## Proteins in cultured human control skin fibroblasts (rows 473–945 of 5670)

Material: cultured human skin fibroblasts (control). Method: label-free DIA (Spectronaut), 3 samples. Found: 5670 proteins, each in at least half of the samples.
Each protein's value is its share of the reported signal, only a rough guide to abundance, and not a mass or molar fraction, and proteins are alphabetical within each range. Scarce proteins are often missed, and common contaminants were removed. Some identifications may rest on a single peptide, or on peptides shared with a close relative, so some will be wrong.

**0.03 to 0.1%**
ATP-binding cassette sub-family E member 1 (ABCE1)
Cytoplasmic aconitate hydratase (ACO1)
Aflatoxin B1 aldehyde reductase member 2 (AKR7A2)
Delta-1-pyrroline-5-carboxylate synthase (ALDH18A1)
Mitochondrial 10-formyltetrahydrofolate dehydrogenase (ALDH1L2)
DNA repair nuclease/redox regulator APEX1 (APEX1)
ADP-ribosylation factor-like protein 3 (ARL3)
BAG family molecular chaperone regulator 2 (BAG2)
Leukocyte surface antigen CD47 (CD47)
Calponin-1 (CNN1)
Collagen alpha-2(VI) chain (COL6A2)
Cytochrome c oxidase subunit 6C (COX6C)
Catenin beta-1 (CTNNB1)
Aspartate--tRNA ligase, cytoplasmic (DARS1)
EH domain-containing protein 1 (EHD1)
Eukaryotic initiation factor 4A-I (EIF4A1)
Emerin (EMD)
Endoglin (ENG)
Endoplasmic reticulum-Golgi intermediate compartment protein 1 (ERGIC1)
ERO1-like protein alpha (ERO1A)
Prolyl endopeptidase FAP (FAP)
Fumarate hydratase, mitochondrial (FH)
Trifunctional purine biosynthetic protein adenosine-3 (GART)
Stalled ribosome sensor GCN1 (GCN1)
Glyoxylate reductase/hydroxypyruvate reductase (GRHPR)
Vigilin (HDLBP)
Heterogeneous nuclear ribonucleoprotein A0 (HNRNPA0)
Alpha-2-macroglobulin receptor-associated protein (LRPAP1)
Leucine-rich repeat-containing protein 15 (LRRC15)
Unconventional myosin-Ic (MYO1C)
Platelet-activating factor acetylhydrolase IB subunit beta (PAFAH1B1)
28 kDa heat- and acid-stable phosphoprotein (PDAP1)
Phosphoglycerate kinase 1 (PGK1)
Pre-mRNA-processing factor 19 (PRPF19)
Proteasome subunit beta type-2 (PSMB2)
26S proteasome non-ATPase regulatory subunit 14 (PSMD14)
Ras-related protein Rab-14 (RAB14)
Ras-related protein Rab-1B (RAB1B)
Small ribosomal subunit protein eS26 (RPS26)
RNA-splicing ligase RtcB homolog (RTCB)
Protein S100-A13 (S100A13)
Solute carrier family 25 member 3 (SLC25A3)
Serine-threonine kinase receptor-associated protein (STRAP)
Transmembrane 9 superfamily member 3 (TM9SF3)
182 kDa tankyrase-1-binding protein (TNKS1BP1)
Quinone oxidoreductase PIG3 (TP53I3)
Tripeptidyl-peptidase 2 (TPP2)
Translationally-controlled tumor protein (TPT1)
Ubiquitin-conjugating enzyme E2 N (UBE2N)
Cytochrome b-c1 complex subunit 2, mitochondrial (UQCRC2)
Exportin-T (XPOT)

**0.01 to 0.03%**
Putative protein-lysine deacylase ABHD14B (ABHD14B)
Costars family protein ABRACL (ABRACL)
Very long-chain specific acyl-CoA dehydrogenase, mitochondrial (ACADVL)
Golgi resident protein GCP60 (ACBD3)
Aconitate hydratase, mitochondrial (ACO2)
Acyl-coenzyme A thioesterase 8 (ACOT8)
Acyl-coenzyme A thioesterase 9, mitochondrial (ACOT9)
Actin, cytoplasmic 2 (ACTG1)
Alpha-adducin (ADD1)
Adenylosuccinate synthetase isozyme 2 (ADSS2)
Alkyldihydroxyacetonephosphate synthase, peroxisomal (AGPS)
Aminoacyl tRNA synthase complex-interacting multifunctional protein 2 (AIMP2)
Adenylate kinase isoenzyme 1 (AK1)
Aldo-keto reductase family 1 member C3 (AKR1C3)
Fructose-bisphosphate aldolase C (ALDOC)
UDP-N-acetylglucosamine transferase subunit ALG13 (ALG13)
THO complex subunit 4 (ALYREF)
Acidic leucine-rich nuclear phosphoprotein 32 family member A (ANP32A)
Acidic leucine-rich nuclear phosphoprotein 32 family member B (ANP32B)
AP-1 complex subunit gamma-1 (AP1G1)
AP-1 complex subunit mu-1 (AP1M1)
AP-3 complex subunit beta-1 (AP3B1)
AP-3 complex subunit mu-1 (AP3M1)
AP-3 complex subunit sigma-1 (AP3S1)
Acylamino-acid-releasing enzyme (APEH)
Adipocyte plasma membrane-associated protein (APMAP)
ADP-ribosylation factor 6 (ARF6)
Rho guanine nucleotide exchange factor 2 (ARHGEF2)
Armadillo repeat-containing X-linked protein 3 (ARMCX3)
Arylsulfatase A (ARSA)
Sodium/potassium-transporting ATPase subunit beta-3 (ATP1B3)
ATP synthase F(1) complex subunit epsilon, mitochondrial (ATP5F1E/ATP5F1EP2)
ATPase inhibitor, mitochondrial (ATP5IF1)
V-type proton ATPase subunit S1 (ATP6AP1)
V-type proton ATPase 116 kDa subunit a 1 (ATP6V0A1)
V-type proton ATPase subunit d 1 (ATP6V0D1)
V-type proton ATPase subunit C 1 (ATP6V1C1)
V-type proton ATPase subunit D (ATP6V1D)
V-type proton ATPase subunit H (ATP6V1H)
B-cell receptor-associated protein 31 (BCAP31)
Branched-chain-amino-acid aminotransferase, cytosolic (BCAT1)
Biglycan (BGN)
Basigin (BSG)
Mitotic checkpoint protein BUB3 (BUB3)
eIF5-mimic protein 1 (BZW2)
Cullin-associated NEDD8-dissociated protein 1 (CAND1)
Caprin-1 (CAPRIN1)
F-actin-capping protein subunit alpha-2 (CAPZA2)
F-actin-capping protein subunit beta (CAPZB)
Carbonyl reductase [NADPH] 3 (CBR3)
T-complex protein 1 subunit beta (CCT2)
T-complex protein 1 subunit epsilon (CCT5)
CD151 antigen (CD151)
CD63 antigen (CD63)
Hsp90 co-chaperone Cdc37 (CDC37)
MICOS complex subunit MIC19 (CHCHD3)
Charged multivesicular body protein 4b (CHMP4B)
Creatine kinase B-type (CKB)
Methylosome subunit pICln (CLNS1A)
Carboxymethylenebutenolidase homolog (CMBL)
2',3'-cyclic-nucleotide 3'-phosphodiesterase (CNP)
Protein canopy homolog 2 (CNPY2)
COP9 signalosome complex subunit 5 (COPS5)
COP9 signalosome complex subunit 7a (COPS7A)
Ubiquinone biosynthesis monooxygenase COQ6, mitochondrial (COQ6)
Cysteine and glycine-rich protein 2 (CSRP2)
CTP synthase 1 (CTPS1)
Src substrate cortactin (CTTN)
Cullin-5 (CUL5)
NADH-cytochrome b5 reductase 1 (CYB5R1)
Cytochrome c1, heme protein, mitochondrial (CYC1)
Cytochrome c (CYCS)
CXXC motif containing zinc binding protein (CZIB)
DAZ-associated protein 1 (DAZAP1)
Deoxycytidylate deaminase (DCTD)
N(G),N(G)-dimethylarginine dimethylaminohydrolase 1 (DDAH1)
Discoidin domain-containing receptor 2 (DDR2)
ATP-dependent RNA helicase DDX1 (DDX1)
Probable ATP-dependent RNA helicase DDX46 (DDX46)
Density-regulated protein (DENR)
Derlin-2 (DERL2)
7-dehydrocholesterol reductase (DHCR7)
Dehydrogenase/reductase SDR family member 7 (DHRS7)
ATP-dependent RNA helicase DHX15 (DHX15)
Death-inducer obliterator 1 (DIDO1)
DnaJ homolog subfamily A member 2 (DNAJA2)
DnaJ homolog subfamily B member 11 (DNAJB11)
DnaJ homolog subfamily C member 13 (DNAJC13)
DnaJ homolog subfamily C member 3 (DNAJC3)
Aspartyl aminopeptidase (DNPEP)
Dihydropyrimidinase-related protein 3 (DPYSL3)
Developmentally-regulated GTP-binding protein 1 (DRG1)
3-beta-hydroxysteroid-Delta(8),Delta(7)-isomerase (EBP)
Proteasome adapter and scaffold protein ECM29 (ECPAS)
EGF-like repeat and discoidin I-like domain-containing protein 3 (EDIL3)
Early endosome antigen 1 (EEA1)
EH domain-containing protein 3 (EHD3)
EH domain-containing protein 4 (EHD4)
Interferon-induced, double-stranded RNA-activated protein kinase (EIF2AK2)
Eukaryotic translation initiation factor 2 subunit 3 (EIF2S3)
Eukaryotic translation initiation factor 3 subunit D (EIF3D)
Eukaryotic translation initiation factor 3 subunit I (EIF3I)
Eukaryotic initiation factor 4A-III (EIF4A3)
Eukaryotic translation initiation factor 4B (EIF4B)
Eukaryotic translation initiation factor 4 gamma 2 (EIF4G2)
Eukaryotic translation initiation factor 5B (EIF5B)
Epoxide hydrolase 1 (EPHX1)
Erlin-2 (ERLIN2)
Electron transfer flavoprotein subunit alpha, mitochondrial (ETFA)
Ezrin (EZR)
Fatty acid-binding protein 5 (FABP5)
Phenylalanine--tRNA ligase beta subunit (FARSB)
rRNA 2'-O-methyltransferase fibrillarin (FBL)
Four and a half LIM domains protein 3 (FHL3)
Mitochondrial fission 1 protein (FIS1)
Peptidyl-prolyl cis-trans isomerase FKBP2 (FKBP2)
Peptidyl-prolyl cis-trans isomerase FKBP4 (FKBP4)
Peptidyl-prolyl cis-trans isomerase FKBP7 (FKBP7)
Far upstream element-binding protein 3 (FUBP3)
RNA-binding protein FUS (FUS)
Frizzled-7 (FZD7)
Ras GTPase-activating protein-binding protein 1 (G3BP1)
Glucose-6-phosphate 1-dehydrogenase (G6PD)
Lysosomal alpha-glucosidase (GAA)
Galactokinase (GALK1)
Polypeptide N-acetylgalactosaminyltransferase 2 (GALNT2)
Golgi-specific brefeldin A-resistance guanine nucleotide exchange factor 1 (GBF1)
Rab GDP dissociation inhibitor beta (GDI2)
GDP-L-fucose synthase (GFUS)
Glutaredoxin-3 (GLRX3)
Glutaminase kidney isoform, mitochondrial (GLS)
Mannose-1-phosphate guanylyltransferase catalytic subunit beta (GMPPB)
Guanine nucleotide-binding protein subunit alpha-11 (GNA11)
Guanine nucleotide-binding protein G(I)/G(S)/G(T) subunit beta-2 (GNB2)
Glutathione peroxidase 7 (GPX7)
Gelsolin (GSN)
Glutathione S-transferase Mu 3 (GSTM3)
Hydroxyacyl-coenzyme A dehydrogenase, mitochondrial (HADH)
Histidine--tRNA ligase, cytoplasmic (HARS1)
Hepatoma-derived growth factor (HDGF)
Heme-binding protein 1 (HEBP1)
Heme-binding protein 2 (HEBP2)
Beta-hexosaminidase subunit alpha (HEXA)
HLA class I histocompatibility antigen, B alpha chain (HLA-B)
HLA class I histocompatibility antigen, C alpha chain (HLA-C)
Heme oxygenase 1 (HMOX1)
Heterogeneous nuclear ribonucleoprotein A3 (HNRNPA3)
Heterogeneous nuclear ribonucleoprotein A/B (HNRNPAB)
Heterogeneous nuclear ribonucleoprotein F (HNRNPF)
Heterogeneous nuclear ribonucleoprotein H2 (HNRNPH2)
Hypoxanthine-guanine phosphoribosyltransferase (HPRT1)
Very-long-chain 3-oxoacyl-CoA reductase (HSD17B12)
Heat shock 70 kDa protein 1-like (HSPA1L)
Hypoxia up-regulated protein 1 (HYOU1)
Isocitrate dehydrogenase [NAD] subunit alpha, mitochondrial (IDH3A)
Cation-independent mannose-6-phosphate receptor (IGF2R)
Insulin-like growth factor-binding protein 7 (IGFBP7)
Scaffold protein ILK (ILK)
Inverted formin-2 (INF2)
Integrin alpha-1 (ITGA1)
Integrin alpha-2 (ITGA2)
Integrin alpha-3 (ITGA3)
Integrin alpha-5 (ITGA5)
Integrin beta-3 (ITGB3)
Integrin beta-5 (ITGB5)
BTB/POZ domain-containing protein KCTD12 (KCTD12)
Kinesin-like protein KIF7 (KIF7)
Importin subunit alpha-5 (KPNA1)
Importin subunit alpha-3 (KPNA4)
Importin subunit alpha-7 (KPNA6)
Laminin subunit beta-1 (LAMB1)
Laminin subunit beta-2 (LAMB2)
Laminin subunit gamma-1 (LAMC1)
Ragulator complex protein LAMTOR1 (LAMTOR1)
Glutathione S-transferase LANCL1 (LANCL1)
Leucine--tRNA ligase, cytoplasmic (LARS1)
Mitochondrial proton/calcium exchanger protein (LETM1)
Lysosomal acid lipase/cholesteryl ester hydrolase (LIPA)
Lamin-B1 (LMNB1)
Leucyl-cystinyl aminopeptidase (LNPEP)
Protein-lysine 6-oxidase (LOX)
Lipoma-preferred partner (LPP)
Leucine-rich repeat-containing protein 47 (LRRC47)
U6 snRNA-associated Sm-like protein LSm6 (LSM6)
Lumican (LUM)
Protein mago nashi homolog (MAGOH/MAGOHB)
Alpha-mannosidase 2 (MAN2A1)
Mesencephalic astrocyte-derived neurotrophic factor (MANF)
Microtubule-associated protein 1A (MAP1A)
Microtubule-associated protein 1 light chain 3 beta 2 (MAP1LC3B2/MAP1LC3B)
Dual specificity mitogen-activated protein kinase kinase 1 (MAP2K1)
Dual specificity mitogen-activated protein kinase kinase 2 (MAP2K2)
Mitogen-activated protein kinase 1 (MAPK1)
Methionine--tRNA ligase, cytoplasmic (MARS1)
Matrin-3 (MATR3)
Malate dehydrogenase, cytoplasmic (MDH1)
NADP-dependent malic enzyme (ME1)
Mediator of RNA polymerase II transcription subunit 4 (MED4)
LRP chaperone MESD (MESD)
Major facilitator superfamily domain-containing protein 10 (MFSD10)
Malectin (MLEC)
Neprilysin (MME)
Mannose-P-dolichol utilization defect 1 protein (MPDU1)
C-type mannose receptor 2 (MRC2)
mRNA turnover protein 4 homolog (MRTO4)
Protein LYRIC (MTDH)
Diphosphomevalonate decarboxylase (MVD)
MYG1 exonuclease (MYG1)
Nicotinamide phosphoribosyltransferase (NAMPT)
Nucleosome assembly protein 1-like 4 (NAP1L4)
Nck-associated protein 1 (NCKAP1)
BOS complex subunit NCLN (NCLN)
NADH dehydrogenase [ubiquinone] 1 beta subcomplex subunit 10 (NDUFB10)
NADH dehydrogenase [ubiquinone] 1 beta subcomplex subunit 4 (NDUFB4)
NADH dehydrogenase [ubiquinone] 1 beta subcomplex subunit 9 (NDUFB9)
NADH dehydrogenase [ubiquinone] flavoprotein 1, mitochondrial (NDUFV1)
NADH dehydrogenase [ubiquinone] flavoprotein 2, mitochondrial (NDUFV2)
Nebulin (NEB)
Protein Niban 1 (NIBAN1)
Omega-amidase NIT2 (NIT2)
NAD(P) transhydrogenase, mitochondrial (NNT)
Nucleolar protein 56 (NOP56)
Nucleolar protein 58 (NOP58)
NPC intracellular cholesterol transporter 2 (NPC2)
Puromycin-sensitive aminopeptidase (NPEPPS)
Nuclear protein localization protein 4 homolog (NPLOC4)
Nardilysin (NRDC)
Sterol-4-alpha-carboxylate 3-dehydrogenase, decarboxylating (NSDHL)
5'-nucleotidase (NT5E)
Nucleobindin-2 (NUCB2)
Nuclear migration protein nudC (NUDC)
Cleavage and polyadenylation specificity factor subunit 5 (NUDT21)
ADP-sugar pyrophosphatase (NUDT5)
Nuclear transport factor 2 (NUTF2)
Ornithine aminotransferase, mitochondrial (OAT)
Oxysterol-binding protein-related protein 8 (OSBPL8)
Osteoclast-stimulating factor 1 (OSTF1)
Ubiquitin thioesterase OTUB1 (OTUB1)
Esterase OVCA2 (OVCA2)
Succinyl-CoA:3-ketoacid coenzyme A transferase 1, mitochondrial (OXCT1)
Serine/threonine-protein kinase OSR1 (OXSR1)
Endoplasmic reticulum protein SC65 (P3H4)
Prolyl 4-hydroxylase subunit alpha-1 (P4HA1)
Polyadenylate-binding protein 4 (PABPC4)
Platelet-activating factor acetylhydrolase IB subunit alpha1 (PAFAH1B3)
Bifunctional phosphoribosylaminoimidazole carboxylase/phosphoribosylaminoimidazole succinocarboxamide synthetase (PAICS)
Serine/threonine-protein kinase PAK 2 (PAK2)
Bifunctional 3'-phosphoadenosine 5'-phosphosulfate synthase 2 (PAPSS2)
Protein mono-ADP-ribosyltransferase PARP4 (PARP4)
Alpha-parvin (PARVA)
Protein PBDC1 (PBDC1)
Pre-B-cell leukemia transcription factor-interacting protein 1 (PBXIP1)
Procollagen C-endopeptidase enhancer 1 (PCOLCE)
Prenylcysteine oxidase 1 (PCYOX1)
Programmed cell death protein 6 (PDCD6)
Pyruvate dehydrogenase E1 component subunit alpha, somatic form, mitochondrial (PDHA1)
Pyruvate dehydrogenase E1 component subunit beta, mitochondrial (PDHB)
Protein disulfide-isomerase A5 (PDIA5)
PDZ and LIM domain protein 2 (PDLIM2)
Phosphoribosylformylglycinamidine synthase (PFAS)
Prefoldin subunit 1 (PFDN1)
Prefoldin subunit 2 (PFDN2)
6-phosphogluconolactonase (PGLS)
Phosphoglucomutase-1 (PGM1)
Proteolipid protein 2 (PLP2)
Pyridoxal phosphate homeostasis protein (PLPBP)
Purine nucleoside phosphorylase (PNP)
NADPH--cytochrome P450 reductase (POR)
Peptidyl-prolyl cis-trans isomerase C (PPIC)
Serine/threonine-protein phosphatase PP1-alpha catalytic subunit (PPP1CA)
Serine/threonine-protein phosphatase PP1-beta catalytic subunit (PPP1CB)
Serine/threonine-protein phosphatase 5 (PPP5C)
PRA1 family protein 2 (PRAF2)
Prolyl endopeptidase (PREP)
cAMP-dependent protein kinase type I-alpha regulatory subunit (PRKAR1A)
cAMP-dependent protein kinase type II-alpha regulatory subunit (PRKAR2A)
Pre-mRNA-processing-splicing factor 8 (PRPF8)
Ribose-phosphate pyrophosphokinase 1 (PRPS1)
Prosaposin (PSAP)
Proteasome subunit alpha type-5 (PSMA5)
26S proteasome regulatory subunit 4 (PSMC1)
26S proteasome non-ATPase regulatory subunit 3 (PSMD3)
26S proteasome non-ATPase regulatory subunit 5 (PSMD5)
26S proteasome non-ATPase regulatory subunit 7 (PSMD7)
Proteasome activator complex subunit 2 (PSME2)
Phosphoserine phosphatase (PSPH)
Transcriptional activator protein Pur-alpha (PURA)
Glycogen phosphorylase, liver form (PYGL)
Ras-related protein Rab-21 (RAB21)
Ras-related protein Rab-32 (RAB32)
Ras-related protein Rab-3B (RAB3B)
Rab3 GTPase-activating protein non-catalytic subunit (RAB3GAP2)
Ras-related protein Rab-5A (RAB5A)
Ras-related protein Rab-5B (RAB5B)
Ras-related protein Rab-8A (RAB8A)
UV excision repair protein RAD23 homolog B (RAD23B)
Ras-related protein Ral-A (RALA)
RNA-binding protein 14 (RBM14)
Regulator of chromosome condensation (RCC1)
Reversion-inducing cysteine-rich protein with Kazal motifs (RECK)
ATP-dependent DNA helicase Q1 (RECQL)
Protein RER1 (RER1)
GTP-binding protein Rheb (RHEB)
Rho-related GTP-binding protein RhoG (RHOG)
2-iminobutanoate/2-iminopropanoate deaminase (RIDA)
Rho-associated protein kinase 2 (ROCK2)
Large ribosomal subunit protein eL43 (RPL37A)
Large ribosomal subunit protein P2 (RPLP2)
Small ribosomal subunit protein uS19 (RPS15)
Small ribosomal subunit protein eS17 (RPS17)
Ribosomal L1 domain-containing protein 1 (RSL1D1)
RNA transcription, translation and transport factor protein (RTRAF)
RuvB-like 1 (RUVBL1)
RuvB-like 2 (RUVBL2)
Protein S100-A11 (S100A11)
Sorting and assembly machinery component 50 homolog (SAMM50)
SAP domain-containing ribonucleoprotein (SARNP)
Lysosome membrane protein 2 (SCARB2)
Saccharopine dehydrogenase-like oxidoreductase (SCCPDH)
Secernin-1 (SCRN1)
Syntenin-1 (SDCBP)
Succinate dehydrogenase [ubiquinone] iron-sulfur subunit, mitochondrial (SDHB)
Protein transport protein Sec23A (SEC23A)
Protein transport protein Sec24C (SEC24C)
Protein transport protein Sec24D (SEC24D)
Translocation protein SEC63 homolog (SEC63)
Septin-9 (SEPTIN9)
Splicing factor 3B subunit 1 (SF3B1)
Splicing factor 3B subunit 2 (SF3B2)
Splicing factor 3B subunit 3 (SF3B3)
Sideroflexin-1 (SFXN1)
N-sulphoglucosamine sulphohydrolase (SGSH)
S-phase kinase-associated protein 1 (SKP1)
Mitochondrial 2-oxoglutarate/malate carrier protein (SLC25A11)
Slit homolog 2 protein (SLIT2)
U5 small nuclear ribonucleoprotein 200 kDa helicase (SNRNP200)
U1 small nuclear ribonucleoprotein A (SNRPA)
U2 small nuclear ribonucleoprotein A' (SNRPA1)
Small nuclear ribonucleoprotein Sm D1 (SNRPD1)
Small nuclear ribonucleoprotein E (SNRPE)
Putative small nuclear ribonucleoprotein G-like protein 15 (SNRPGP15/SNRPG)
NHP2-like protein 1 (SNU13)
Sorting nexin-12 (SNX12)
Sorting nexin-2 (SNX2)
Signal peptidase complex subunit 3 (SPCS3)
Spectrin beta chain, non-erythrocytic 1 (SPTBN1)
Sulfide:quinone oxidoreductase, mitochondrial (SQOR)
Signal recognition particle 14 kDa protein (SRP14)
Signal recognition particle 9 kDa protein (SRP9)
Serine/arginine-rich splicing factor 2 (SRSF2)
Serine/arginine-rich splicing factor 6 (SRSF6)
Serine/arginine-rich splicing factor 9 (SRSF9)
Lupus La protein (SSB)
Single-stranded DNA-binding protein, mitochondrial (SSBP1)
FACT complex subunit SSRP1 (SSRP1)
STAM-binding protein (STAMBP)
Signal transducer and activator of transcription 2 (STAT2)
Stimulator of interferon genes protein (STING1)
Dolichyl-diphosphooligosaccharide--protein glycosyltransferase subunit STT3A (STT3A)
Dolichyl-diphosphooligosaccharide--protein glycosyltransferase subunit STT3B (STT3B)
Syntaxin-12 (STX12)
Syntaxin-7 (STX7)
Succinate--CoA ligase [ADP-forming] subunit beta, mitochondrial (SUCLA2)
FACT complex subunit SPT16 (SUPT16H)
Switch-associated protein 70 (SWAP70)
Transmembrane anterior posterior transformation protein 1 homolog (TAPT1)
Tax1-binding protein 3 (TAX1BP3)
TBC1 domain family member 17 (TBC1D17)
Tubulin-folding cofactor B (TBCB)
V-type proton ATPase 116 kDa subunit a 3 (TCIRG1)
Very-long-chain enoyl-CoA reductase (TECR)
Transforming growth factor-beta-induced protein ig-h3 (TGFBI)
Thyroid hormone receptor-associated protein 3 (THRAP3)
tRNA (guanine(6)-N(2))-methyltransferase THUMP3 (THUMPD3)
Fructose-2,6-bisphosphatase TIGAR (TIGAR)
Metalloproteinase inhibitor 1 (TIMP1)
Transmembrane 9 superfamily member 2 (TM9SF2)
Transmembrane 9 superfamily member 4 (TM9SF4)
Protein lifeguard 3 (TMBIM1)
Calcium load-activated calcium channel (TMCO1)
Transmembrane emp24 domain-containing protein 2 (TMED2)
Transmembrane protein 263 (TMEM263)
Transmembrane protein 33 (TMEM33)
Tropomodulin-3 (TMOD3)
Thioredoxin-related transmembrane protein 1 (TMX1)
Protein disulfide-isomerase TMX3 (TMX3)
Transportin-1 (TNPO1)
Tensin-1 (TNS1)
Toll-interacting protein (TOLLIP)
Mitochondrial import receptor subunit TOM70 (TOMM70)
Trophoblast glycoprotein (TPBG)
Tumor protein D54 (TPD52L2)
Transformer-2 protein homolog beta (TRA2B)
Heat shock protein 75 kDa, mitochondrial (TRAP1)
Thyroid receptor-interacting protein 6 (TRIP6)
Translin (TSN)
Tetraspanin-3 (TSPAN3)
Tubulin--tyrosine ligase-like protein 12 (TTLL12)
Tubulin beta-2B chain (TUBB2B)
Golgi apparatus membrane protein TVP23 homolog C (TVP23C)
Thioredoxin domain-containing protein 12 (TXNDC12)
Splicing factor U2AF 65 kDa subunit (U2AF2)
Ubiquitin-like modifier-activating enzyme 5 (UBA5)
SUMO-conjugating enzyme UBC9 (UBE2I)
NEDD8-conjugating enzyme Ubc12 (UBE2M)
Ubiquitin-conjugating enzyme E2 variant 2 (UBE2V2)
Ubiquitin recognition factor in ER-associated degradation protein 1 (UFD1)
Ubiquitin-fold modifier 1 (UFM1)
UDP-glucose:glycoprotein glucosyltransferase 1 (UGGT1)
UTP--glucose-1-phosphate uridylyltransferase (UGP2)
Regulator of nonsense transcripts 1 (UPF1)
Cytochrome b-c1 complex subunit 1, mitochondrial (UQCRC1)
Uroporphyrinogen decarboxylase (UROD)
Ubiquitin carboxyl-terminal hydrolase 24 (USP24)
Vasodilator-stimulated phosphoprotein (VASP)
Deubiquitinating protein VCPIP1 (VCPIP1)
Vacuolar protein sorting-associated protein 26A (VPS26A)
WASH complex subunit 5 (WASHC5)
WD repeat-containing protein 18 (WDR18)
Exportin-1 (XPO1)
X-ray repair cross-complementing protein 6 (XRCC6)
Protein YIF1A (YIF1A)